60S ribosome subunit biogenesis protein NIP7 homolog (Nip7) in Mus musculus

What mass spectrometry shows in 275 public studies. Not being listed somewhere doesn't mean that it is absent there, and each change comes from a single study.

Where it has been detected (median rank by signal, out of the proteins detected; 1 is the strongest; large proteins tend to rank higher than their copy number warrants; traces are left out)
- primary neurons [#540 of 9200 (1 study)]
- small cell lung cancer cells [#750 of 5700 (1 study)]
- pancreatic cancer organoids [#830 of 5100 (1 study)]
- pluripotent stem cells [#1000 of 7000 (1 study)]
- Hepa 1-6 cells [#980 of 6100 (2 studies, 960 to 990)]
- IMG microglial cells [#1200 of 7700 (2 studies, 870 to 1400)]
- gastruloids [#980 of 5000 (1 study)]
- kidney medullary cells [#930 of 4200 (1 study)]
- LM3 cells [#1100 of 5800 (1 study)]
- BV-2 cells [#1200 of 6100 (4 studies, 740 to 1500)]
- embryonic stem cells [#1100 of 4900 (22 studies, middle half 930 to 1500)]
- retinal progenitor cells [#1100 of 4700 (1 study)]
- spinal cord neural stem cells [#1200 of 5400 (1 study)]
- hematopoietic progenitor cells [#1300 of 6600 (1 study)]
- embryo [#1300 of 5700 (1 study)]
- activated B cells [#1500 of 7800 (2 studies)]
- activated splenocytes [#1200 of 5000 (1 study)]
- Y1 cells [#1000 of 3400 (1 study)]
- Neuro-2a cells [#1500 of 6900 (3 studies, 890 to 1800)]
- CLU177 cells [#1200 of 4100 (1 study)]
- mIMCD-3 cells [#1300 of 5100 (2 studies, 1300 to 1400)]
- hepatoma cells [#1700 of 8600 (1 study)]
- Ba/F3 cells [#1300 of 4900 (3 studies, 1200 to 1900)]
- CD8+ T cells [#1600 of 6500 (14 studies, middle half 1000 to 2300)]
- head [#1500 of 5800 (1 study)]
- activated CD4+ T cells [#1400 of 4600 (2 studies)]
- pancreatic cancer cells [#1700 of 7100 (1 study)]
- somites [#1800 of 7500 (1 study)]
- Pfa1 embryonic fibroblasts [#920 of 1900 (1 study)]
- blood progenitor cells [#1900 of 8300 (1 study)]
- immortalized macrophages [#1500 of 4900 (1 study)]
- C2C12 cells [#1600 of 6100 (2 studies, 1400 to 1900)]
- CT26 cells [#980 of 2100 (1 study)]
- cancer-associated fibroblasts [#1600 of 5500 (1 study)]
- anterior presomitic mesoderm [#1900 of 7500 (1 study)]
- immortalized bone marrow-derived macrophages [#1600 of 5700 (2 studies, 540 to 2700)]
- MEF cells [#1600 of 5100 (1 study)]
- Th17 cells [#1200 of 3100 (1 study)]
- osteoclasts [#1300 of 3400 (1 study)]
- T-cell blasts [#1500 of 4100 (1 study)]
- MutuDC cells [#1800 of 6400 (1 study)]
- Pfa1 cells [#1600 of 4100 (1 study)]
- LSK hematopoietic stem and progenitor cells [#960 of 1500 (1 study)]
- posterior presomitic mesoderm [#2100 of 7400 (1 study)]
- CD4+ T cells [#2100 of 7100 (7 studies, 1200 to 5000)]
- cytotoxic T cells [#2000 of 6600 (5 studies, 1500 to 2500)]
- MIN6 cells [#2300 of 8300 (1 study)]
- ML-1 cells [#2100 of 7000 (1 study)]
- preCFU-E bone marrow progenitors [#1700 of 4400 (1 study)]
- iKras PDAC cells [#1800 of 5100 (1 study)]
- spermatocytes [#2200 of 7000 (1 study)]
- NIH-3T3 cells [#1800 of 4900 (5 studies, 1300 to 2600)]
- morula [#1500 of 3300 (1 study)]
- spermatogonia [#2300 of 7300 (1 study)]
- primary myoblasts [#1900 of 5000 (2 studies, 1100 to 2700)]
- embryonic fibroblasts [#2200 of 6400 (21 studies, middle half 1300 to 2500)]
- CGR8 cells [#2100 of 6000 (1 study)]
- neural stem cells [#1800 of 4000 (3 studies, 1100 to 4700)]
- AML12 cells [#1800 of 4100 (3 studies, 1500 to 2100)]
- marginal zone B cells [#2000 of 4900 (1 study)]
- splenic marginal zone B cells [#2000 of 4900 (1 study)]
- Hoxb8 progenitor cells [#2000 of 4800 (1 study)]
- T cells [#2200 of 6100 (3 studies, 1400 to 3100)]
- J774A.1 cells [#2200 of 5900 (1 study)]
- fibroblasts [#2400 of 6400 (2 studies, 1900 to 2900)]
- mammary tumor cells [#1600 of 2800 (2 studies, 1200 to 1900)]
- RAW264.7 cells [#2200 of 5500 (2 studies, 1100 to 3400)]
- microglia [#2400 of 6700 (6 studies, 490 to 6500)]
- muscle satellite cells [#1600 of 2700 (1 study)]
- lymph node T cells [#2600 of 7000 (1 study)]
- hepatocytes [#2700 of 7600 (3 studies, 930 to 2700)]
- preMegE bone marrow progenitors [#2000 of 4200 (1 study)]
- B16-F10 cells [#2700 of 7400 (1 study)]
- B16 cells [#2400 of 5600 (1 study)]
- intestinal organoids [#2300 of 5300 (2 studies, 2200 to 2400)]
- LLC cells [#2300 of 5500 (1 study)]
- BMA3.1A7 cells [#2400 of 5500 (1 study)]
- spleen T cells [#1800 of 3300 (1 study)]
- testis [#3100 of 8900 (2 studies, 1600 to 4600)]
- muscle stem cells [#2500 of 5900 (2 studies, 1900 to 3100)]
- neuroblastoma tumor [#3000 of 8200 (2 studies, 2100 to 3900)]
- RAW264.7 cells (Mus musculus with Streptococcus suis) [#1800 of 2800 (1 study)]
- natural killer cells [#2200 of 4600 (2 studies, 1300 to 3200)]
- lung adenocarcinoma cells [#2500 of 5500 (1 study)]
- pancreatic epithelial cells [#2500 of 5400 (1 study)]
- cultured microglia [#2800 of 7000 (1 study)]
- blastocyst [#2300 of 4400 (3 studies, 1900 to 3200)]
- thymus [#3000 of 7900 (2 studies, 2000 to 4100)]
- C2C12 myotubes [#2100 of 3800 (3 studies, 1700 to 3200)]
- tenocytes [#2800 of 6200 (1 study)]
- lens [#2000 of 3200 (1 study)]
- lineage-negative bone marrow cells [#2200 of 4000 (1 study)]
- GT1-7 cells [#2300 of 4200 (1 study)]
- NCU10K cells [#2200 of 3600 (1 study)]
- naive CD8+ T cells [#2500 of 4700 (2 studies, 1800 to 3300)]
- cortical neurons [#2900 of 6000 (3 studies, 2500 to 3400)]
- naive CD4+ T cells [#2100 of 3100 (1 study)]
- bone marrow monocytes [#2400 of 4100 (1 study)]
- AML cells [#2800 of 5600 (1 study)]
- pericytes [#2700 of 5000 (1 study)]
- spinal cord macrophages [#3500 of 8400 (1 study)]
- reprogrammed hepatocytes [#2400 of 3800 (1 study)]
- spleen [#3500 of 8200 (6 studies, 2100 to 5100)]
- bone marrow [#3400 of 7600 (2 studies, 3000 to 3800)]
- γδT17 cells [#3100 of 6100 (1 study)]
- N9 microglia [#3100 of 6300 (1 study)]
- spleen B cells [#3100 of 5900 (2 studies, 3000 to 3200)]
- lung tumor [#3000 of 5500 (1 study)]
- Hoxb8-derived macrophages [#2900 of 5100 (2 studies, 2500 to 3200)]
- ovary [#3300 of 6900 (2 studies, 2800 to 3900)]
- bone marrow-derived macrophages [#3200 of 6300 (3 studies, 2700 to 3800)]
- intestinal epithelial cells [#3500 of 7300 (1 study)]
- kidney [#3600 of 7500 (2 studies, 3000 to 4200)]
- neocortex [#3000 of 5100 (1 study)]
- Th2 cells [#3500 of 7200 (2 studies, 3100 to 4000)]
- B cells [#3400 of 6800 (2 studies, 3300 to 3600)]
- bEnd.3 cells [#3100 of 5300 (2 studies, 2800 to 3400)]
- bone marrow pro/pre-B cells [#2700 of 4200 (1 study)]
- kidney glomerulus [#4000 of 8800 (1 study)]
- astrocytes [#3400 of 6200 (1 study)]
- cardiac outflow tract [#3400 of 6200 (1 study)]
- gastric epithelial cells [#2900 of 4400 (1 study)]
- preosteoclasts [#3500 of 5600 (1 study)]
- colon [#4400 of 8800 (3 studies, 2900 to 4800)]
- E0771 cells [#3600 of 6000 (1 study)]
- bone marrow inflammatory monocytes [#3800 of 6700 (1 study)]
- NSC-34 cells [#3800 of 6300 (1 study)]
- embryo head [#4100 of 7400 (1 study)]
- colon (Mus musculus with Citrobacter rodentium) [#3300 of 4700 (1 study)]
- skin fibroblasts [#3600 of 5400 (1 study)]
- liver [#4100 of 7000 (15 studies, middle half 3700 to 4600)]
- pancreas [#4300 of 7400 (2 studies)]
- brain [#4400 of 7800 (3 studies, 3100 to 5200)]
- podocytes [#4400 of 7400 (1 study)]
- intestine [#4700 of 8000 (1 study)]
- glomerulus [#4100 of 6200 (2 studies, 2600 to 5600)]
- blood myeloid cells [#4100 of 6000 (1 study)]
- glomeruli [#5300 of 9700 (1 study)]
- forearm bone [#4300 of 6400 (1 study)]
- stomach [#5000 of 8000 (2 studies, 4900 to 5000)]
- colon epithelial cells [#4600 of 6800 (3 studies, 830 to 5400)]
- small intestine [#4800 of 6900 (1 study)]
- spinal cord stem cell cultures [#5000 of 7700 (1 study)]
- hippocampal neurons [#5600 of 8000 (1 study)]
- lung [#6200 of 9100 (3 studies, 4500 to 6200)]

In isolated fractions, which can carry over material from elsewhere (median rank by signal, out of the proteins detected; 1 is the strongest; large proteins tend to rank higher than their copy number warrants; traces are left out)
- C2C12 cells, nucleus [#320 of 5800 (1 study)]
- pluripotent stem cells, chromatin [#350 of 5600 (1 study)]
- embryonic stem cells, nuclear extract [#360 of 3800 (1 study)]
- Neuro-2a cells, insoluble fraction [#220 of 800 (1 study)]
- embryonic stem cells, nucleus [#550 of 4200 (3 studies, 500 to 630)]
- embryonic stem cells, chromatin [#540 of 3900 (4 studies, 160 to 590)]
- liver, pericentric heterochromatin [#450 of 2100 (1 study)]
- stem cells, chromatin [#680 of 4300 (1 study)]
- liver, nucleus [#720 of 2800 (1 study)]
- mesothelial cells, membranes [#1100 of 6000 (1 study)]
- embryonic stem cells, mitotic chromosomes [#850 of 3100 (1 study)]
- early differentiated embryonic stem cells, chromatin [#1000 of 4200 (1 study)]
- epiblast stem cells, chromatin [#1000 of 4000 (1 study)]
- small intestinal epithelial cells, membranes [#1700 of 6400 (1 study)]

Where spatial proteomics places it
- nucleus, non-chromatin [E14TG2a cells]
- nucleus, including nuclear pore complex [cortical neurons]
- nucleus [liver]

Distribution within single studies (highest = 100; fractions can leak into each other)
- BV-2 cells 100, microglia 33, cultured microglia 18
- fractions of neural stem cells: nucleus 100, whole 20, cytosol 14

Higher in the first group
- LPS + IL-4 stimulation vs naive, in primary B cells from mouse lymph nodes, activated in culture: 6.1x (n=3)
- activated vs naive, in primary B cells from mouse lymph nodes: 2.4x (n=3)
- LPS and IL-4 (24 h) vs naive, in CD19+ B cells sorted from lymph nodes of adult C57BL/6 mice: 3.8x (n=3)
- anti-CD40 (40 h) vs naive, in B cells purified from lymph nodes of adult C57BL/6 mice: 1.7x (n=3)
- anti-CD40 + IL-4 (40 h) vs naive, in B cells purified from lymph nodes of adult C57BL/6 mice: 3.7x (n=3)
- anti-IgM (40 h) vs naive, in B cells purified from lymph nodes of adult C57BL/6 mice: 3.4x (n=3)
- anti-IgM + anti-CD40 (40 h) vs naive, in B cells purified from lymph nodes of adult C57BL/6 mice: 4.1x (n=3); this study has 2 more such comparisons
- blastocyst vs full-grown oocyte, in blastocysts from C57BL/6J female x PWK/PhJ male mice, cultured in vitro from 8-cell embryos vs full-grown oocytes of C57BL/6J female mice: quantified only in Blastocyst (n=2)
- GATA-2 -77 enhancer mutant vs wild type, in FACS-sorted blood progenitor cells from mice: 1.5x (n=3)
- leukemia with heterozygous mutant IL7R vs control pro/pre-B cells, in sorted CD45-intermediate B220-intermediate IgM-negative pro- and pre-B cell precursors from bone marrow of mice: 2.1x (n=3)
- leukemia with homozygous mutant IL7R vs control pro/pre-B cells, in sorted CD45-intermediate B220-intermediate IgM-negative pro- and pre-B cell precursors from bone marrow of mice: 2x (n=3)
- CD3/CD28 activation for 24 h vs non-stimulated, empty vector, in primary CD4+ T cells from mice transduced with an empty vector: 2x (n=4)
- CD3/CD28 activation for 48 h vs non-stimulated, empty vector, in primary CD4+ T cells from mice transduced with an empty vector: 2.2x (n=4)
- CD3/CD28 stimulation for 48 h vs not stimulated, Foxk1 knockout, in CD8+ T cells from wild-type mice: 2.7x (n=4)
- wild-type C. rodentium-attached cells (6 dpi) vs uninfected, in EpCAM+ colonic epithelial cells sorted from distal colon of C57BL/6 mice: 1.6x (n=3)
- CRM12 C. rodentium-attached cells (6 dpi) vs uninfected, in EpCAM+ colonic epithelial cells sorted from distal colon of C57BL/6 mice: 1.7x (n=3)
- CYLD-deficient vs wild-type, day 3 of reprogramming, in mouse embryonic fibroblasts and early iPSC colonies during reprogramming with Yamanaka factors: 1.5x (n=3)
- CYLD-deficient vs wild-type, day 4 of reprogramming, in mouse embryonic fibroblasts and early iPSC colonies during reprogramming with Yamanaka factors: 1.5x (n=3)
- day 3 vs day 0 of reprogramming, CYLD-deficient, in mouse embryonic fibroblasts and early iPSC colonies during reprogramming with Yamanaka factors: 1.7x (n=3)
- wild-type Citrobacter rodentium infection vs uninfected, in intestinal epithelial cells isolated from the colon of mice: 2x (n=2)
- liver-specific Lonp1 knockout vs wild type, in liver of mice: 2.7x (n=3)
- low arginine vs normal arginine medium, both with DMSO, in mouse MBEC4 brain microvascular endothelial cells: 1.8x (n=3)
- low arginine vs normal arginine medium, both with GCN2iB, in mouse MBEC4 brain microvascular endothelial cells: 1.5x (n=3)
- Ndufs4 knockout vs non-targeting control, in allograft tumors of mouse melanoma cells grown in C57BL/6 mice: 1.4x (n=4)
- 24 h activation with anti-CD3/CD28 vs resting, young mice, in naive CD4+ T cells purified from spleens of mice: 3.8x (n=3)
- round spermatids vs late diplotene spermatocytes, in sorted male germ cells from mouse testis: 2.8x (n=3)

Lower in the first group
- Myc knockout vs control, in splenic follicular B cells from mice, sorted and activated in culture with anti-IgM and IL-4 for 24 h: 1.8x (n=3)
- Compound 27 Elovl1 inhibitor (7 days) vs vehicle, in membrane fraction of bone marrow cells from INR leukemic mice co-cultured with bone marrow endothelial cells: 1.8x (n=3)
- C. rodentium-attached vs non-attached cells, wild-type infection at 6 dpi, in EpCAM+ colonic epithelial cells sorted from distal colon of C57BL/6 mice: 2.1x (n=3)
- 2i + LIF medium vs serum + LIF medium, in chromatin purified by SPACE from 46C mouse embryonic stem cells: 1.6x (n=2)
- day 4 neutrophils vs day 0 progenitors, control cells, in neutrophils differentiated from mouse Hoxb8 cells for 4 days vs mouse Hoxb8 cell-derived progenitors, before differentiation: quantified only in d0 control (n=3)
- differentiated enterocyte-like state (Wnt inhibition with IWP-2) vs crypt-like state (Wnt stimulation with CHIR99021), in mini-gut organoids grown from mouse Lgr5+ intestinal stem cells in Matrigel: 1.9x (n=3)
- differentiated (Wnt inhibition, IWP-2) vs crypt-like (Wnt stimulation, CHIR99021), in mini-gut organoids grown in Matrigel from mouse Lgr5+ intestinal stem cells: 1.9x (n=3)
- 4 weeks vs 1 week of age, in kidney of C57BL/6J mice: 1.5x (n=10)
- poly(I:C) (10 µg/ml, 24 h) vs untrained, in macrophages differentiated in culture from mouse Hoxb8 progenitors with M-CSF: 1.9x (n=4)
- E15.5 vs E14, in neocortex lysate of CD-1 mice: 1.8x (n=3)
- ERK inhibitor (24 h) vs DMSO, in primary myoblasts isolated from mouse gastrocnemius muscle and expanded in culture: 2.1x (n=3)
- zygotene vs leptotene spermatocytes, in sorted male germ cells from mouse testis: 1.6x (n=3)
- early diplotene vs late pachytene spermatocytes, in sorted male germ cells from mouse testis: 13x (n=3)
- 4 weeks vs 1 week of age, in spleen of C57BL/6J mice: 1.5x (n=10)
- cold (5 °C) vs thermoneutral (30 °C), 3 weeks, in subcutaneous white adipose tissue of male C57BL/6J mice: quantified only in sWAT thermoneutral (n=5)

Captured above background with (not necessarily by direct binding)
- Klf2 pull-down vs control pull-down, in nuclear extracts of mouse embryonic stem cells incubated with beads: 2.3x (n=2, technical repeats)
- flow-sorted mitotic chromosomes vs mitotic lysate pellet, in mitotic lysate pellet of metaphase-arrested mouse E14Tg2a embryonic stem cells: 4.5x (n=3)
- HRP-coated E. coli phagosome labeling vs unlabeled E. coli control, in phagosome lumen proximity-labeling pull-downs from immortalized mouse bone marrow-derived macrophages: quantified only in HRP E. coli (n=3)
- Biotin-pd7SK pull-down vs scrambled Biotin-scr control, in streptavidin pull-downs with biotinylated RNA oligonucleotides from lysate of mouse NSC-34 cells: 2.4x (n=3)
- FLAG-Trnp1 pull-down vs untagged Trnp1 control, in anti-FLAG pull-downs from nuclear extracts of mouse P19 cells expressing Trnp1: 2.4x (n=3)
- EED pull-down from wild-type vs Eed knockout cells, in anti-EED pull-downs from mouse trophoblast stem cells: 5.8x (n=3)

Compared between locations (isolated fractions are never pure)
- CD11b-high vs CD11b-low precursors, both from control mice, in Mus musculus bone marrow monocytes: 1.5x lower (n=4)
- brain capillary fraction vs whole brain lysate, in Mus musculus: 2.1x higher (n=4)
- GFP-positive vs reporter-negative cells, in FACS-sorted cells from mouse embryonic stem cell-derived gastruloids: 1.5x higher (n=3)
- nucleus vs whole cell input, in mouse neural stem cells: 4.9x higher (n=4)
- nucleus vs cytosol, in mouse neural stem cells: 6.5x higher (n=4)
- pDC vs cDC1, in Mus musculus: 2.2x lower (n=4)
- pDC vs cDC2, in Mus musculus: 1.9x lower (n=4)
- TIS vs parental cell lysate, in Mus musculus T-cell blasts: 37x lower (n=3)
- exosomes vs parental cell lysate, in Mus musculus T-cell blasts: 3.3x lower (n=3)